# Acyl-CoA synthetase (PF3D7_0731600), Plasmodium falciparum [Q8I6Z1]

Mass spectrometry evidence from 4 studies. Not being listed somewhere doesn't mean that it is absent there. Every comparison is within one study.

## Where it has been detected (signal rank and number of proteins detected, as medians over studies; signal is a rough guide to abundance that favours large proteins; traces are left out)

- asexual blood stage (Plasmodium falciparum with Homo sapiens)  #210 of 5900 (1 study)
- cultured cells (Plasmodium falciparum with Homo sapiens)  #420 of 2500 (1 study)
- cultured cells  #580 of 3800 (2 studies, 380 to 790)
- gametocytes  #1000 of 4300 (1 study)